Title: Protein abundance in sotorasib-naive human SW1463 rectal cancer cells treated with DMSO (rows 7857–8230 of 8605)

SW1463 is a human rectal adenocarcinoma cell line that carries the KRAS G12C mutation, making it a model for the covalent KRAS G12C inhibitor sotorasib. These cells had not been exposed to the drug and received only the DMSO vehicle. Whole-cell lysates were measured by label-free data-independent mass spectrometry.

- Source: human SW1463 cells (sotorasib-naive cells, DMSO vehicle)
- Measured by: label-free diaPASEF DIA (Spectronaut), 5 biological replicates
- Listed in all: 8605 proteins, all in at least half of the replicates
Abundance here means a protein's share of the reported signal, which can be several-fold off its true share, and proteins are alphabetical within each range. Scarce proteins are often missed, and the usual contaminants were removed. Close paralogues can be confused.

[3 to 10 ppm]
gene	accession
014	014
ABRAXAS1	Q6UWZ7
ACTL6B	O94805
ADNP2	Q6IQ32
AMMECR1	Q9Y4X0
AMN	Q9BXJ7
AMOTL2	Q9Y2J4
ANK1	P16157
ANO8	Q9HCE9
AREL1	O15033
ARHGAP39	Q9C0H5
ARLN	Q8WVX3
ASNSD1	Q9NWL6
ASPHD1	Q5U4P2
ASPM	Q8IZT6
ATF6	P18850
ATP10B	A0A2R8YDI5
ATP2A1	O14983
ATP6V1C2	Q8NEY4
ATXN7L3	Q14CW9
AXIN2	E7ES00
AZGP1	P25311
BGN	P21810
BLNK	Q8WV28
BNIP3L	O60238
BOK	Q9UMX3
BRPF3	Q9ULD4
C15orf39	Q6ZRI6
C1orf43	Q9BWL3
C2orf16	C9JG08
CA2	P00918
CALB2	P22676
CARD6	Q9BX69
CASP8AP2	Q9UKL3
CBFA2T2	O43439
CCDC88A	Q3V6T2
CCDC9B	Q6ZUT6
CCM2	Q9BSQ5
CCNQ	Q8N1B3
CDC42EP3	Q9UKI2
CDC6	Q99741
CDCA2	Q69YH5
CDR2L	Q86X02
CENPL	Q8N0S6
CENPO	Q9BU64
CEP350	Q5VT06
CEP72	Q9P209
CHD3	Q12873
CLIC5	Q9NZA1
CNN1	P51911
COL17A1	Q9UMD9
COL3A1	P02461
DEGS2	Q6QHC5
DELE1	Q14154
DENND4A	Q7Z401
DEPDC5	A0A2R8Y5T1
DERPC	P0CG12
DMTN	Q08495
DPYD	Q12882
ECHDC2	Q86YB7
ECM1	Q16610
EFNA1	P20827
EMC9	Q9Y3B6
EMX1	Q04741
EPM2A	O95278
EPSTI1	Q96J88
EREG	O14944
ESS2	Q96DF8
EVI5L	Q96CN4
EXPH5	Q8NEV8
EXTL3	O43909
FANCM	Q8IYD8
FASTK	Q14296
FBH1	Q8NFZ0
FER	P16591
FERRY3	Q9NQ89
FHIP1A	Q05DH4
FHIP2B	Q86V87
FHL1	Q13642
FMN1	Q68DA7
FMNL1	O95466
FOSL1	P15407
FOSL2	P15408
GASK1B	Q6UWH4
GINM1	Q9NU53
GJB2	P29033
GMCL1	Q96IK5
GPSM1	A0A0A0MSK4
GRAMD1B	Q3KR37
GSTA1/GSTA2	P08263
HACD1	B0YJ81
HAL	P42357
HGSNAT	Q68CP4
HPS5	Q9UPZ3
HRG	P04196
IGSF3	O75054
IL13RA1	P78552
ING4	Q9UNL4
IRF5	Q13568
IRF9	Q00978
JOSD1	Q15040
KCNN4	O15554
KLHL12	Q53G59
KLHL36	Q8N4N3
LARGE2	Q8N3Y3
LCP1	P13796
LDHD	Q86WU2
LRATD1	Q96KN4
LYST	Q99698
MAB21L4	Q08AI8
MAP1A	E9PGC8
MAP3K1	Q13233
MARCHF7	Q9H992
MAST2	Q6P0Q8
MAST3	O60307
MBTPS1	Q14703
MDK	P21741
METTL18	O95568
METTL8	B3KW44
MGRN1	O60291
MMS22L	Q6ZRQ5
MNT	Q99583
MSLN	Q13421
MTF1	Q14872
MTFR2	Q6P444
MTMR11	A4FU01
MYH4	Q9Y623
NCCRP1	Q6ZVX7
NCOA7	Q8NI08
NIBAN1	Q9BZQ8
NOTCH2	Q04721
NRIP1	P48552
ODF2	Q5BJF6
OSCP1	Q8WVF1
PARD3B	Q8TEW8
PEX11G	Q96HA9
PHF21A	Q96BD5
PHLPP2	Q6ZVD8
PIGA	P37287
PJA1	Q8NG27
PJA2	O43164
PKN1	Q16512
PLAU	P00749
PLEKHM2	Q8IWE5
PLEKHO2	Q8TD55
PLSCR4	Q9NRQ2
POC1A	Q8NBT0
PRKCE	Q02156
PRXL2C	Q7RTV5
PSRC1	Q6PGN9
PTPN14	Q15678
RAET1G	Q6H3X3
RBFA	Q8N0V3
REST	Q13127
RGS3	A0A8Q3WKG2
RMND5B	Q96G75
RNF121	Q9H920
RNF168	Q8IYW5
RNF43	Q68DV7
RNFT1	Q5M7Z0
RPL22L1	Q6P5R6
RTL8C	A6ZKI3
S100A8	P05109
SALL2	Q9Y467
SCAI	Q8N9R8
SCML2	Q9UQR0
SDHAF1	A6NFY7
SECISBP2L	Q93073
SENP7	Q9BQF6
SERPINE1	P05121
SERPINE2	P07093
SFR1	Q86XK3
SHPRH	Q149N8
SHROOM1	Q2M3G4
SLC25A39	Q9BZJ4
SLC39A10	Q9ULF5
SLC44A3	Q8N4M1
SNAPC2	Q13487
SPATA2	Q9UM82
SPIRE1	Q08AE8
STARD3	Q14849
STK16	O75716
STN1	Q9H668
STX1A	Q16623
SYN1	P17600
SYNC	Q9H7C4
SYNGR1	O43759
SYT1	P21579
TBX3	O15119
TEAD1	P28347
TEAD3	A0A7P0SNI2
TEC	P42680
TERF1	P54274
TFDP2	Q14188
TGFBR3	Q03167
THAP4	Q8WY91
THEMIS2	Q5TEJ8
TLE1	Q04724
TLL2	Q9Y6L7
TNFRSF1A	P19438
TPBG	Q13641
TPST1	O60507
TTC22	Q5TAA0
TTC28	Q96AY4
TTC7B	Q86TV6
WDCP	Q9H6R7
WDR19	Q8NEZ3
ZBTB14	O43829
ZBTB17	Q13105
ZBTB24	O43167
ZBTB9	Q96C00
ZC3H3	Q8IXZ2
ZFP64	Q9NTW7
ZNF3	P17036
ZNF460	Q14592
ZNF587	Q96SQ5
ZNF652	Q9Y2D9
ZNF700	Q9H0M5
ZNF724	A8MTY0
ZNF8	P17098
ZNF888	P0CJ79
ZSCAN18	Q8TBC5

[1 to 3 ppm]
gene name	accession
A2ML1	A8K2U0
ABCA8	O94911
ABHD3	Q8WU67
ADAT2	Q7Z6V5
AFAP1L2	Q8N4X5
AGT	P01019
AHDC1	Q5TGY3
ALDH1L2	Q3SY69
AMT	P48728
AMY1B/AMY1C/AMY1A	P0DTE7
ANAPC11	Q9NYG5
APC	P25054
ARL4C	P56559
ARMCX2	Q7L311
ARNT	P27540
ATP1B2	P14415
ATXN7	O15265
BASP1	P80723
BDP1	A6H8Y1
BTNL8	Q6UX41
C19orf53	Q9UNZ5
CAMSAP2	Q08AD1
CCP110	O43303
CEP68	A0A994J407
CERCAM	Q5T4B2
CHD5	Q8TDI0
CHST5	Q9GZS9
CLIC3	O95833
CNIH1	O95406
COL4A1	P02462
CPTP	Q5TA50
CSPP1	A0A6Q8PF61
DCAF15	Q66K64
DCUN1D3	Q8IWE4
DSG3	P32926
DTNA	Q9Y4J8
DUSP14	O95147
E2F8	A0AVK6
EAF1	Q96JC9
FA2H	Q7L5A8
FCHSD1	Q86WN1
FGF2	P09038
FKBP14	Q9NWM8
FKBP1C	Q5VVH2
FSTL1	Q12841
FUT11	Q495W5
GAB1	Q13480
GNPTAB	Q3T906
GPC4	O75487
GSTT2/GSTT2B	P0CG29
GTSE1	Q9NYZ3
H3-3A	P84243
HAPLN1	P10915
HMBOX1	Q6NT76
HSD3B7	Q9H2F3
HTRA1	Q92743
IFIT2	P09913
IFIT3	O14879
IFT43	Q96FT9
IFT70A/IFT70B	Q86WT1
IL32	P24001
IPMK	Q8NFU5
ITGB6	P18564
KCTD15	Q96SI1
KCTD7	Q96MP8
L1CAM	P32004
LAMB2	P55268
LEPROT	O15243
LOXL2	Q9Y4K0
LRIF1	Q5T3J3
LRIG3	Q6UXM1
MAGED4	Q96JG8
MAP3K11	Q16584
MAPT	A0A7I2PLE3
MCM9	Q9NXL9
MED26	O95402
MEGF8	Q7Z7M0
MEP1B	Q16820
MINDY4	Q4G0A6
MRNIP	Q6NTE8
MRTFA	A0A494BZX7
MTCL2	O94964
MYL1	P05976
MYO9A	B2RTY4
NCS1	P62166
NDST1	P52848
NEK1	Q96PY6
NEXN	Q0ZGT2
NRBF2	Q96F24
NYNRIN	Q9P2P1
OGG1	O15527
OTUD5	Q96G74
PIAS3	Q9Y6X2
PIGR	P01833
PIMREG	Q9BSJ6
PPP2R3A	Q06190
PPP3CC	P48454
PPRC1	Q5VV67
PRIMPOL	Q96LW4
PRR3	P79522
PTOV1	Q86YD1
QKI	Q96PU8
RAB27B	O00194
RBMXL2	O75526
RBP7	Q96R05
REPS2	Q8NFH8
RFTN1	Q14699
RIN3	Q8TB24
RMI1	Q9H9A7
RNF6	Q9Y252
RTL8A	Q9BWD3
S100A2	P29034
SDHAF3	Q9NRP4
SERPINF1	P36955
SERPING1	P05155
SLC23A2	Q9UGH3
SLC25A42	Q86VD7
SLC2A6	Q9UGQ3
SLC7A9	P82251
SMURF2	Q9HAU4
SNAP47	Q5SQN1
SNRPB	P14678
SNX19	Q92543
SRGAP1	Q7Z6B7
SSBP4	Q9BWG4
SSH2	Q76I76
STEAP4	Q687X5
SYNGR3	O43761
TCHP	Q9BT92
TCTN3	Q6NUS6
TFAP2A	P05549
TGFB1I1	O43294
TLR1	Q15399
TMOD2	Q9NZR1
TRIM29	Q14134
TSPAN4	O14817
UGT1A3	P35503
USP37	Q86T82
ZDHHC14	Q8IZN3
ZEB1	P37275
ZKSCAN8	Q15776
ZNF124	Q15973
ZNF256	Q9Y2P7
ZNF48	Q96MX3
ZNF516	Q92618
ZNF526	Q8TF50
ZNF581	Q9P0T4
ZNF664	Q8N3J9
ZNF696	Q9H7X3
ZNF709	Q8N972
ZRSR2	Q15696
ZSCAN31	Q96LW9